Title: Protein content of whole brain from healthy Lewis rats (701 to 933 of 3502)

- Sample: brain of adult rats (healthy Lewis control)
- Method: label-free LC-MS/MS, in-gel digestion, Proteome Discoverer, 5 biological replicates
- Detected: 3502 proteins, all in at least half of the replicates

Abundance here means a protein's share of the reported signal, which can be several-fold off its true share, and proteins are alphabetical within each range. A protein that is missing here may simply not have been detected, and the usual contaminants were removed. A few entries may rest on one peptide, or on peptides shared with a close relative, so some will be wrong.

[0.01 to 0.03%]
alpha-2u-globulin (AAA40642.1); ribosomal protein S11 (AAH58465.1); ribosomal protein L9 (AAH60589.1); arginyl aminopeptidase (aminopeptidase B) (AAH61718.1); Rps16 protein, partial (AAH64030.1); acyl-Coenzyme A dehydrogenase, very long chain (AAH87036.1); phosphofructokinase, muscle (AAH94212.1); Ppa1 protein, partial (AAH99794.1); CopA protein (AAI69090.1); AAP92588.1; AAP92615.1.
Long-chain specific acyl-CoA dehydrogenase, mitochondrial (Acadl); Aminoacylase-1A (Acy1a); MAP2K4delta (AGO65350.1); Alpha-2-HS-glycoprotein (Ahsg); 4-trimethylaminobutyraldehyde dehydrogenase (Aldh9a1); Ankyrin-3 (Ank3); Annexin A3 (Anxa3); Argininosuccinate synthase (Ass1); Copper transport protein ATOX1 (Atox1); RhoA, partial (BAA20863.1); Brain acid soluble protein 1 (Basp1).
Vesicle associated membrane protein 2B (CAB43509.1); Cell adhesion molecule 2 (Cadm2); Calcium/calmodulin-dependent protein kinase type II subunit delta (Camk2d); CaM kinase-like vesicle-associated protein (Camkv); Calpain small subunit 1 (Capns1); Caskin-1 (Caskin1); Cell division control protein 42 homolog (Cdc42); Neuronal acetylcholine receptor subunit beta-2 (Chrnb2); COP9 signalosome complex subunit 4 (Cops4); Cytochrome c oxidase subunit 6C-2 (Cox6c2); Complexin-1 (Cplx1).
Cystatin-B (Cstb); Cathepsin B (Ctsb); Cullin-3 (Cul3); NADH-cytochrome b5 reductase 3 (Cyb5r3); Drebrin (Dbn1); Disks large homolog 2 (Dlg2); ATP synthase subunit s, mitochondrial (Dmac2l); Dipeptidyl peptidase 3 (Dpp3); cytochrome b-5, isoform CRA_e (EDL75182.1); dynein cytoplasmic 1 light intermediate chain 1 (EDL76983.1); CDP-diacylglycerol synthase (phosphatidate cytidylyltransferase) 2 (EDL80261.1).
SH3 domain binding glutamic acid-rich protein-like 3 (predicted), isoform CRA_a (EDL80706.1); brain abundant, membrane attached signal protein 1, isoform CRA_b (EDL82610.1); rCG40811, isoform CRA_b (EDL83766.1); inhibitor of kappa light polypeptide enhancer in B-cells, kinase complex-associated protein, isoform CRA_a (EDL91690.1); high density lipoprotein binding protein, isoform CRA_a (EDL91929.1); adenine phosphoribosyl transferase (predicted), isoform CRA_a (EDL92756.1); upregulated during skeletal muscle growth 5, isoform CRA_a (EDL94369.1); phosphoprotein enriched in astrocytes 15, isoform CRA_b (EDL94691.1); moesin, isoform CRA_a (EDL95973.1); rCG32122, isoform CRA_a (EDL96398.1); EDM00500.1.
heterogeneous nuclear ribonucleoprotein H1, isoform CRA_b (EDM04273.1); discs, large homolog 1 (Drosophila), isoform CRA_d (EDM11460.1); apolipoprotein D, isoform CRA_a (EDM11469.1); proteasome (prosome, macropain) 26S subunit, non-ATPase, 9, isoform CRA_a (EDM13649.1); DEAD (Asp-Glu-Ala-Asp) box polypeptide 17, isoform CRA_a (EDM15797.1); EDM16215.1; folate hydrolase (EDM18599.1); ELAV-like protein 4 (Elavl4); Epsin-1 (Epn1); Exocyst complex component 3 (Exoc3); Fumarylacetoacetase (Fah).
Farnesyl pyrophosphate synthase (Fdps); Peptidyl-prolyl cis-trans isomerase FKBP8 (Fkbp8); ATPase Get3 (Get3); Glyoxalase domain-containing protein 4 (Glod4); Gephyrin (Gphn); COP9 signalosome complex subunit 1 (Gps1); Phospholipid hydroperoxide glutathione peroxidase (Gpx4); Hydroxyacyl-coenzyme A dehydrogenase, mitochondrial (Hadh); Heterogeneous nuclear ribonucleoprotein D0 (Hnrnpd); Heterogeneous nuclear ribonucleoprotein L (Hnrnpl); Homer protein homolog 1 (Homer1).
Homer protein homolog 3 (Homer3); Hydroxysteroid dehydrogenase-like protein 2 (Hsdl2); Inosine triphosphate pyrophosphatase (Itpa); Isovaleryl-CoA dehydrogenase, mitochondrial (Ivd); Kinesin-like protein KIF1A (Kif1a); Lysosome-associated membrane glycoprotein 1 (Lamp1); Lysosome-associated membrane glycoprotein 2 (Lamp2); Limbic system-associated membrane protein (Lsamp); Latexin (Lxn); Myelin-associated glycoprotein (Mag); Amine oxidase [flavin-containing] A (Maoa).
Amine oxidase [flavin-containing] B (Maob); Microtubule-associated protein RP/EB family member 3 (Mapre3); 3-mercaptopyruvate sulfurtransferase (Mpst); ATP synthase F(0) complex subunit 8 (Mt-atp8); Neurocan core protein (Ncan); Protein NDRG1 (Ndrg1); Protein NDRG4 (Ndrg4); Adaptin ear-binding coat-associated protein 1 (Necap1); Ubiquitin-like protein NEDD8 (Nedd8); Omega-amidase NIT2 (Nit2); Nitric oxide synthase 1 (Nos1).
Succinate dehydrogenase cytochrome b560 subunit, mitochondrial (NP_001005534.1); eukaryotic translation initiation factor 4B (NP_001008325.1); Histidine--tRNA ligase, cytoplasmic (NP_001020585.1); e3 ubiquitin-protein ligase rnf14 (NP_001030167.1); tubulin-folding cofactor B (NP_001035270.1); NADH dehydrogenase [ubiquinone] 1 alpha subcomplex subunit 8 (NP_001041327.1); myosin-14 (NP_001094160.1); Alpha-1,3/1,6-mannosyltransferase ALG2 (NP_001094180.1); Ras-related protein Rab-5C (NP_001099310.2); Acyl-coenzyme A thioesterase 13 (NP_001099581.1); NADH dehydrogenase [ubiquinone] 1 alpha subcomplex subunit 2 (NP_001099623.1).
NADH dehydrogenase [ubiquinone] 1 beta subcomplex subunit 5, mitochondrial (NP_001099896.1); Pyruvate dehydrogenase kinase, isozyme 3 (NP_001100051.1); V-type proton ATPase subunit G 1 (NP_001100130.1); Cytoplasmic FMR1 interacting protein 2 (NP_001100466.1); ganglioside-induced differentiation-associated protein 1 (NP_001101367.1); Histidine triad nucleotide-binding protein 2, mitochondrial (NP_001101425.2); Ran-specific GTPase-activating protein (NP_001101794.1); Serine/threonine-protein phosphatase 2A activator (NP_001102047.1); Exportin-2 (NP_001102077.1); Dynactin subunit 3 (NP_001102129.1); Metallo-beta-lactamase domain-containing protein 2 (NP_001102404.1).
Iron-sulfur cluster assembly 2 homolog, mitochondrial precursor (NP_001102748.1); coronin-1C (NP_001102797.1); ubiquinol-cytochrome c reductase complex assembly factor 1 (NP_001102916.1); glucose 1,6-bisphosphate synthase (NP_001102924.1); ras-related protein Rab-1B (NP_001103449.1); activator of 90 kDa heat shock protein ATPase homolog 1 (NP_001108506.1); probable ubiquitin carboxyl-terminal hydrolase FAF-X isoform 2 (NP_001129395.1); Glutathione S-transferase, theta 3 (NP_001131115.1); intercellular adhesion molecule 5 (NP_001165550.1); Pre-mRNA-processing-splicing factor 8 (NP_001178519.1); CDGSH iron-sulfur domain-containing protein 2 (NP_001178537.1).
MICOS complex subunit MIC26 (NP_001186107.1); Liprin-alpha-3 (NP_001257914.1); 40S ribosomal protein S5 isoform 1 (NP_001264172.1); heterogeneous nuclear ribonucleoprotein C isoform 1 (NP_001264529.1); myelin protein P0 isoform L-MPZ precursor (NP_001300997.1); Guanine nucleotide-binding protein G(I)/G(S)/G(O) subunit gamma-2 (NP_113942.1); DnaJ homolog subfamily A member 2 (NP_114468.2); nucleoside diphosphate kinase 3 precursor (NP_445959.1); guanine nucleotide-binding protein g(i)/g(s)/g(o) subunit gamma-12 (NP_446113.1); Nuclear migration protein nudC (Nudc); Diphosphoinositol polyphosphate phosphohydrolase 1 (Nudt3).
Ornithine aminotransferase, mitochondrial (Oat); 2-oxoglutarate dehydrogenase-like, mitochondrial (Ogdhl); Ig kappa chain C region, B allele (P01835); Paralemmin-1 (Palm); Protein piccolo (Pclo); Programmed cell death protein 6 (Pdcd6); Programmed cell death 6-interacting protein (Pdcd6ip); cGMP-dependent 3',5'-cyclic phosphodiesterase (Pde2a); 6-phosphogluconate dehydrogenase, decarboxylating (Pgd); 6-phosphogluconolactonase (Pgls); Phytanoyl-CoA hydroxylase-interacting protein (Phyhip).
Membrane-associated phosphatidylinositol transfer protein 1 (Pitpnm1); Purine nucleoside phosphorylase (Pnp); Protein phosphatase methylesterase 1 (Ppme1); Proteasome subunit alpha type-4 (Psma4); Proteasome subunit alpha type-5 (Psma5); Proteasome subunit beta type-3 (Psmb3); Ras-related protein Rab-35 (Rab35); Ras-related protein Rab-5A (Rab5a); Ras-related protein Ral-A (Rala); RNA binding motif protein, X-linked-like-1 (Rbmxl1); Large ribosomal subunit protein eL13 (Rpl13).
Small ribosomal subunit protein eS1 (Rps3a); Small ribosomal subunit protein uS4 (Rps9); Sorting and assembly machinery component 50 homolog (Samm50); Secretory carrier-associated membrane protein 5 (Scamp5); Protein transport protein Sec31A (Sec31a); Serine protease inhibitor A3L (Serpina3l); Solute carrier family 22 member 1 (Slc22a1); Solute carrier family 2, facilitated glucose transporter member 3 (Slc2a3); Probable proton-coupled zinc antiporter SLC30A3 (Slc30a3); Sodium-dependent neutral amino acid transporter SLC6A17 (Slc6a17); Sodium- and chloride-dependent glycine transporter 2 (Slc6a5).
Large neutral amino acids transporter small subunit 1 (Slc7a5); Sorting nexin-3 (Snx3); Hsc70-interacting protein (St13); Serine-threonine kinase receptor-associated protein (Strap); Protein SGT1 homolog (Sugt1); Tropomyosin alpha-1 chain (Tpm1); Translationally-controlled tumor protein (Tpt1); Trafficking protein particle complex subunit 4 (Trappc4); E3 ubiquitin-protein ligase UBR4 (Ubr4); Ubiquitin carboxyl-terminal hydrolase isozyme L3 (Uchl3); Cytochrome b-c1 complex subunit 6, mitochondrial (Uqcrh).
Cytochrome b-c1 complex subunit 8 (Uqcrq); Vesicle-associated membrane protein-associated protein B (Vapb); Synaptic vesicle membrane protein VAT-1 homolog (Vat1); Vacuolar protein sorting-associated protein 29 (Vps29); Syndetin (Vps50); melanoma inhibitory activity protein 3 isoform X2 (XP_001064186.2); NADH dehydrogenase [ubiquinone] 1 alpha subcomplex subunit 3 (XP_002725549.2); LOW QUALITY PROTEIN: hepatocyte cell adhesion molecule isoform X1 (XP_002729937.2); interferon lambda-2-like (XP_006223377.1); neurobeachin isoform X2 (XP_006224189.1); serine/threonine-protein phosphatase 5 isoform X1 (XP_006228527.2).
nodal modulator 1 isoform X1 (XP_006229170.1); phosphatidylinositol-binding clathrin assembly protein isoform X1 (XP_006229731.1); hyaluronan and proteoglycan link protein 2 isoform X1 (XP_006232813.1); TAR DNA-binding protein 43 isoform X1 (XP_006239444.1); aspartyl aminopeptidase isoform X1 (XP_006245246.1); myosin-11 isoform X1 (XP_006245904.1); dual specificity protein phosphatase 3 isoform X1 (XP_006247464.1); C-terminal-binding protein 1 isoform X1 (XP_006251287.1); inter-alpha-trypsin inhibitor heavy chain H3 isoform X1 (XP_006252711.1); LOW QUALITY PROTEIN: transcriptional activator protein Pur-alpha (XP_006254682.1); asparagine--tRNA ligase, cytoplasmic isoform X1 (XP_006254906.1).
glycerophosphoinositol inositolphosphodiesterase GDPD2 isoform X1 (XP_006257125.1); zinc finger protein 318 isoform X2 (XP_008756188.2); nuclear respiratory factor 1 isoform X1 (XP_008760994.1); LOW QUALITY PROTEIN: contactin-associated protein-like 2 isoform X1 (XP_008761152.2); prostaglandin E synthase 3 isoform X1 (XP_008763248.1); TOM1-like protein 2 isoform X1 (XP_008766055.1); huntingtin-interacting protein 1-related protein isoform X1 (XP_008767488.1); calcium/calmodulin-dependent protein kinase type II subunit gamma isoform X7 (XP_008768715.1); long-chain fatty acid transport protein 1 isoform X1 (XP_008769378.1); ribosome-binding protein 1 isoform X4 (XP_008773766.1); arf-GAP with SH3 domain, ANK repeat and PH domain-containing protein 2 isoform X2, partial (XP_008774449.2).
neuroblast differentiation-associated protein AHNAK isoform X9 (XP_017444248.1); acylphosphatase-1 isoform X1 (XP_017449587.1); ankyrin repeat domain-containing protein 24 isoform X1 (XP_017450210.1); ras-related protein Rab-6B isoform X1 (XP_017451234.1); ubiquitin-conjugating enzyme E2 variant 2 isoform X1 (XP_017453380.1); neurofascin isoform X4 (XP_017454129.1); myotubularin-related protein 1 isoform X1 (XP_017456466.1); microtubule-associated protein RP/EB family member 2 isoform X1, partial (XP_017456523.1); crooked neck-like protein 1 isoform X2 (XP_017456650.1); SH3-containing GRB2-like protein 3-interacting protein 1 isoform X1 (XP_017458514.1); LOW QUALITY PROTEIN: G protein-regulated inducer of neurite outgrowth 1 isoform X1 (XP_344572.6).
Tyrosine--tRNA ligase, cytoplasmic (Yars1); Synaptobrevin homolog YKT6 (Ykt6).